EPM2AIP1 (EPM2A interacting protein 1), Chlorocebus sabaeus

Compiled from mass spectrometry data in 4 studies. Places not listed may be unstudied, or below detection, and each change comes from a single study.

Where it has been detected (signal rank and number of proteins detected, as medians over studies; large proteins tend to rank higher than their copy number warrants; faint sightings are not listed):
* Vero E6 cells (Chlorocebus sabaeus with Severe acute respiratory syndrome coronavirus 2) — #1800 of 4400 (3 studies, 970 to 3600)
* Vero E6 cells — #2200 of 5100 (2 studies, 610 to 3800)
* COS-7 cells — #4000 of 7900 (1 study)